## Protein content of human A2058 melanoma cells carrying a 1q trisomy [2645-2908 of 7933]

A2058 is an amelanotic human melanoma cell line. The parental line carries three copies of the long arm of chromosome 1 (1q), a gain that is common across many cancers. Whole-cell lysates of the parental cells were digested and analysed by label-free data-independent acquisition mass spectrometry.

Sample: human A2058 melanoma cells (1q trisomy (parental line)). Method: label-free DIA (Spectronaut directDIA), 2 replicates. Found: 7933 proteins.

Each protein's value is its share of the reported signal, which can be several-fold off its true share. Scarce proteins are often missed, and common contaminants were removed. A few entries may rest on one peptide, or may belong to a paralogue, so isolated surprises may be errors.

| rank | gene | protein id | share (ppm) |
| --- | --- | --- | --- |
| 2645 | MFF | Q9GZY8 | 62 |
| 2646 | BDH2 | Q9BUT1 | 62 |
| 2647 | PPP1R10 | Q96QC0 | 62 |
| 2648 | ADD1 | P35611 | 62 |
| 2649 | RHOT2 | Q8IXI1 | 62 |
| 2650 | SCRN1 | Q12765 | 62 |
| 2651 | HBS1L | Q9Y450 | 62 |
| 2652 | PPM1B | O75688 | 62 |
| 2653 | ECI2 | O75521 | 62 |
| 2654 | NPLOC4 | Q8TAT6 | 62 |
| 2655 | SLC7A1 | P30825 | 62 |
| 2656 | YES1 | P07947 | 62 |
| 2657 | CCNK | O75909 | 62 |
| 2658 | IRF2BP2 | Q7Z5L9 | 62 |
| 2659 | STK26 | Q9P289 | 62 |
| 2660 | DNMT1 | P26358 | 62 |
| 2661 | RAMAC | Q9BTL3 | 62 |
| 2662 | TUBGCP3 | Q96CW5 | 62 |
| 2663 | PAXX | Q9BUH6 | 62 |
| 2664 | HMBS | P08397 | 62 |
| 2665 | TRAM1 | Q15629 | 62 |
| 2666 | RNF126 | Q9BV68 | 61 |
| 2667 | HDDC2 | Q7Z4H3 | 61 |
| 2668 | WASHC5 | Q12768 | 61 |
| 2669 | POLR2H | P52434 | 61 |
| 2670 | SEH1L | Q96EE3 | 61 |
| 2671 | TIMP3 | P35625 | 61 |
| 2672 | STX12 | Q86Y82 | 61 |
| 2673 | DERL2 | Q9GZP9 | 61 |
| 2674 | EIF2B3 | Q9NR50 | 61 |
| 2675 | RPS6KA3 | P51812 | 61 |
| 2676 | ATL2 | Q8NHH9 | 61 |
| 2677 | PLBD2 | Q8NHP8 | 61 |
| 2678 | HRAS | P01112 | 61 |
| 2679 | TOR1A | O14656 | 61 |
| 2680 | DDRGK1 | Q96HY6 | 61 |
| 2681 | SELENOF | O60613 | 61 |
| 2682 | PEX19 | P40855 | 61 |
| 2683 | DNASE2 | O00115 | 61 |
| 2684 | PPWD1 | Q96BP3 | 61 |
| 2685 | PI4K2A | Q9BTU6 | 61 |
| 2686 | NCAPG | Q9BPX3 | 61 |
| 2687 | LACTB2 | Q53H82 | 61 |
| 2688 | MRPL41 | Q8IXM3 | 61 |
| 2689 | GLB1 | P16278 | 61 |
| 2690 | SAMD4A | Q9UPU9 | 61 |
| 2691 | NDUFS7 | O75251 | 61 |
| 2692 | MAIP1 | Q8WWC4 | 61 |
| 2693 | CTHRC1 | Q96CG8 | 61 |
| 2694 | VKORC1L1 | Q8N0U8 | 61 |
| 2695 | SERPINB9 | P50453 | 61 |
| 2696 | CCDC43 | Q96MW1 | 61 |
| 2697 | CAMSAP1 | Q5T5Y3 | 61 |
| 2698 | NPC1 | O15118 | 61 |
| 2699 | NEK7 | Q8TDX7 | 61 |
| 2700 | PEF1 | Q9UBV8 | 61 |
| 2701 | PARN | O95453 | 61 |
| 2702 | FAM98C | Q17RN3 | 61 |
| 2703 | RAD50 | Q92878 | 61 |
| 2704 | ZNF292 | O60281 | 61 |
| 2705 | GIT1 | Q9Y2X7 | 61 |
| 2706 | TK1 | P04183 | 60 |
| 2707 | FLOT2 | Q14254 | 60 |
| 2708 | TMEM87A | Q8NBN3 | 60 |
| 2709 | TMUB1 | Q9BVT8 | 60 |
| 2710 | TANC1 | Q9C0D5 | 60 |
| 2711 | CLIP1 | P30622 | 60 |
| 2712 | VIRMA | Q69YN4 | 60 |
| 2713 | NUP188 | Q5SRE5 | 60 |
| 2714 | RPF1 | Q9H9Y2 | 60 |
| 2715 | UBE4B | O95155 | 60 |
| 2716 | PML | P29590 | 60 |
| 2717 | CCDC50 | Q8IVM0 | 60 |
| 2718 | SNX17 | Q15036 | 60 |
| 2719 | ERLIN2 | O94905 | 60 |
| 2720 | TFCP2 | Q12800 | 60 |
| 2721 | RCL1 | Q9Y2P8 | 60 |
| 2722 | CNPY3 | Q9BT09 | 60 |
| 2723 | UBE2S | Q16763 | 60 |
| 2724 | EPHA2 | P29317 | 60 |
| 2725 | ERGIC3 | Q9Y282 | 60 |
| 2726 | RPL37 | P61927 | 59 |
| 2727 | GSDMD | P57764 | 59 |
| 2728 | SETD3 | Q86TU7 | 59 |
| 2729 | MCCC2 | Q9HCC0 | 59 |
| 2730 | FHL2 | Q14192 | 59 |
| 2731 | ENO2 | P09104 | 59 |
| 2732 | TMEM192 | Q8IY95 | 59 |
| 2733 | NUFIP2 | Q7Z417 | 59 |
| 2734 | FNTA | P49354 | 59 |
| 2735 | LAGE3 | Q14657 | 59 |
| 2736 | CCDC6 | Q16204 | 59 |
| 2737 | MOCS2 | O96033 | 59 |
| 2738 | WDR36 | Q8NI36 | 59 |
| 2739 | KDM3B | Q7LBC6 | 59 |
| 2740 | PACS1 | Q6VY07 | 59 |
| 2741 | MAK16 | Q9BXY0 | 59 |
| 2742 | MGAT2 | Q10469 | 59 |
| 2743 | NDRG3 | Q9UGV2 | 59 |
| 2744 | ATM | Q13315 | 59 |
| 2745 | GALK2 | Q01415 | 59 |
| 2746 | MRPL44 | Q9H9J2 | 59 |
| 2747 | POFUT1 | Q9H488 | 59 |
| 2748 | IPO8 | O15397 | 59 |
| 2749 | ANKHD1 | Q8IWZ3 | 59 |
| 2750 | SLC29A1 | Q99808 | 59 |
| 2751 | RAB38 | P57729 | 59 |
| 2752 | PUM1 | Q14671 | 59 |
| 2753 | TFB1M | Q8WVM0 | 59 |
| 2754 | TNKS1BP1 | Q9C0C2 | 59 |
| 2755 | NECAP1 | Q8NC96 | 59 |
| 2756 | SLC39A14 | Q15043 | 59 |
| 2757 | FBXL18 | Q96ME1 | 59 |
| 2758 | SRP19 | P09132 | 59 |
| 2759 | RBBP9 | O75884 | 59 |
| 2760 | USP24 | Q9UPU5 | 59 |
| 2761 | PUS1 | Q9Y606 | 59 |
| 2762 | NFKB1 | P19838 | 59 |
| 2763 | LZTFL1 | Q9NQ48 | 58 |
| 2764 | OGFR | Q9NZT2 | 58 |
| 2765 | TIMM8B | Q9Y5J9 | 58 |
| 2766 | PRMT3 | O60678 | 58 |
| 2767 | SCEL | O95171 | 58 |
| 2768 | THEM4 | Q5T1C6 | 58 |
| 2769 | TRMT6 | Q9UJA5 | 58 |
| 2770 | CKS2 | P33552 | 58 |
| 2771 | HIKESHI | Q53FT3 | 58 |
| 2772 | DDX20 | Q9UHI6 | 58 |
| 2773 | MYO1B | O43795 | 58 |
| 2774 | WDR26 | Q9H7D7 | 58 |
| 2775 | CLIC6 | Q96NY7 | 58 |
| 2776 | PPP1R9B | Q96SB3 | 58 |
| 2777 | VAMP7 | P51809 | 58 |
| 2778 | SPAG9 | O60271 | 58 |
| 2779 | SDF2L1 | Q9HCN8 | 58 |
| 2780 | PTGR2 | Q8N8N7 | 58 |
| 2781 | PRUNE1 | Q86TP1 | 58 |
| 2782 | PLS1 | Q14651 | 58 |
| 2783 | SF3A2 | Q15428 | 58 |
| 2784 | DTD1 | Q8TEA8 | 58 |
| 2785 | SIPA1 | Q96FS4 | 58 |
| 2786 | TBL1XR1 | Q9BZK7 | 58 |
| 2787 | POLR1D | P0DPB6 | 58 |
| 2788 | ACSF3 | Q4G176 | 58 |
| 2789 | TXNRD2 | Q9NNW7 | 58 |
| 2790 | NME4 | O00746 | 58 |
| 2791 | PCM1 | Q15154 | 57 |
| 2792 | NDUFA3 | O95167 | 57 |
| 2793 | ZBTB25 | P24278 | 57 |
| 2794 | TBCE | Q15813 | 57 |
| 2795 | USP15 | Q9Y4E8 | 57 |
| 2796 | DIS3L2 | Q8IYB7 | 57 |
| 2797 | DOHH | Q9BU89 | 57 |
| 2798 | CHD1L | Q86WJ1 | 57 |
| 2799 | UBE2R2 | Q712K3 | 57 |
| 2800 | UBE3C | Q15386 | 57 |
| 2801 | DCTD | P32321 | 57 |
| 2802 | METTL1 | Q9UBP6 | 57 |
| 2803 | POR | P16435 | 57 |
| 2804 | WWTR1 | Q9GZV5 | 57 |
| 2805 | TTI1 | O43156 | 57 |
| 2806 | XYLB | O75191 | 57 |
| 2807 | ERAP1 | Q9NZ08 | 57 |
| 2808 | WDR11 | Q9BZH6 | 57 |
| 2809 | ZCCHC8 | Q6NZY4 | 57 |
| 2810 | LRWD1 | Q9UFC0 | 57 |
| 2811 | PTK2 | Q05397 | 57 |
| 2812 | NUCKS1 | Q9H1E3 | 57 |
| 2813 | MAP2K4 | P45985 | 57 |
| 2814 | STRN4 | Q9NRL3 | 57 |
| 2815 | GHITM | Q9H3K2 | 57 |
| 2816 | DIMT1 | Q9UNQ2 | 57 |
| 2817 | GOLGA2 | Q08379 | 57 |
| 2818 | ISOC1 | Q96CN7 | 57 |
| 2819 | ALKBH5 | Q6P6C2 | 57 |
| 2820 | PPM1A | P35813 | 57 |
| 2821 | MAGED2 | Q9UNF1 | 57 |
| 2822 | PRTFDC1 | Q9NRG1 | 57 |
| 2823 | RILPL1 | Q5EBL4 | 56 |
| 2824 | SRXN1 | Q9BYN0 | 56 |
| 2825 | INTS3 | Q68E01 | 56 |
| 2826 | MFAP1 | P55081 | 56 |
| 2827 | SPEN | Q96T58 | 56 |
| 2828 | AARSD1 | Q9BTE6 | 56 |
| 2829 | PRCP | P42785 | 56 |
| 2830 | ATXN7L3B | Q96GX2 | 56 |
| 2831 | KDM1A | O60341 | 56 |
| 2832 | APP | P05067 | 56 |
| 2833 | DCTN4 | Q9UJW0 | 56 |
| 2834 | CYBRD1 | Q53TN4 | 56 |
| 2835 | DNAJC10 | Q8IXB1 | 56 |
| 2836 | ASB9 | Q96DX5 | 56 |
| 2837 | SRC | P12931 | 56 |
| 2838 | PDPR | Q8NCN5 | 56 |
| 2839 | RNF40 | O75150 | 56 |
| 2840 | EI24 | O14681 | 56 |
| 2841 | ACAD9 | Q9H845 | 56 |
| 2842 | NXT2/NXT1 | Q9NPJ8 | 56 |
| 2843 | GCSH | P23434 | 56 |
| 2844 | DHX37 | Q8IY37 | 56 |
| 2845 | SLC30A7 | Q8NEW0 | 56 |
| 2846 | ZC3HAV1L | Q96H79 | 56 |
| 2847 | CHAF1B | Q13112 | 56 |
| 2848 | RRP8 | O43159 | 56 |
| 2849 | AURKAIP1 | Q9NWT8 | 56 |
| 2850 | RANBP9 | Q96S59 | 56 |
| 2851 | LUZP1 | Q86V48 | 56 |
| 2852 | GNB1L | Q9BYB4 | 56 |
| 2853 | ARL8B | Q9NVJ2 | 56 |
| 2854 | UTP6 | Q9NYH9 | 56 |
| 2855 | POLR2D | O15514 | 56 |
| 2856 | HPS6 | Q86YV9 | 56 |
| 2857 | RPRD1A | Q96P16 | 56 |
| 2858 | NDE1 | Q9NXR1 | 56 |
| 2859 | TRIP12 | Q14669 | 55 |
| 2860 | NT5E | P21589 | 55 |
| 2861 | PIP4K2C | Q8TBX8 | 55 |
| 2862 | RUFY1 | Q96T51 | 55 |
| 2863 | EMC3 | Q9P0I2 | 55 |
| 2864 | CXorf38 | Q8TB03 | 55 |
| 2865 | WNK1 | Q9H4A3 | 55 |
| 2866 | NACC1 | Q96RE7 | 55 |
| 2867 | GTF2B | Q00403 | 55 |
| 2868 | LIG1 | P18858 | 55 |
| 2869 | SCYL1 | Q96KG9 | 55 |
| 2870 | SPG21 | Q9NZD8 | 55 |
| 2871 | EXOC4 | Q96A65 | 55 |
| 2872 | NCLN | Q969V3 | 55 |
| 2873 | JAGN1 | Q8N5M9 | 55 |
| 2874 | USP19 | O94966 | 55 |
| 2875 | ELP2 | Q6IA86 | 55 |
| 2876 | PCYT1B | Q9Y5K3 | 55 |
| 2877 | C3orf38 | Q5JPI3 | 55 |
| 2878 | GAK | O14976 | 54 |
| 2879 | SDHD | O14521 | 54 |
| 2880 | SMARCB1 | Q12824 | 54 |
| 2881 | SAMHD1 | Q9Y3Z3 | 54 |
| 2882 | ERBIN | Q96RT1 | 54 |
| 2883 | CIRBP | Q14011 | 54 |
| 2884 | BAZ1B | Q9UIG0 | 54 |
| 2885 | AKAP8 | O43823 | 54 |
| 2886 | NAA35 | Q5VZE5 | 54 |
| 2887 | STX6 | O43752 | 54 |
| 2888 | CSNK1E | P49674 | 54 |
| 2889 | RPIA | P49247 | 54 |
| 2890 | MOV10 | Q9HCE1 | 54 |
| 2891 | RPS4Y1 | P22090 | 54 |
| 2892 | CRNKL1 | Q9BZJ0 | 54 |
| 2893 | IFT25 | Q9Y547 | 54 |
| 2894 | YTHDC1 | Q96MU7 | 54 |
| 2895 | NT5DC2 | Q9H857 | 54 |
| 2896 | ACAD10 | Q6JQN1 | 54 |
| 2897 | ARMC10 | Q8N2F6 | 54 |
| 2898 | NLE1 | Q9NVX2 | 54 |
| 2899 | IRF2BP1 | Q8IU81 | 54 |
| 2900 | CPSF2 | Q9P2I0 | 54 |
| 2901 | EXOC7 | Q9UPT5 | 54 |
| 2902 | COIL | P38432 | 54 |
| 2903 | POLR2L | P62875 | 54 |
| 2904 | NOP14 | P78316 | 54 |
| 2905 | SSU72 | Q9NP77 | 54 |
| 2906 | TXN2 | Q99757 | 54 |
| 2907 | MORF4L2 | Q15014 | 54 |
| 2908 | C11orf68 | Q9H3H3 | 54 |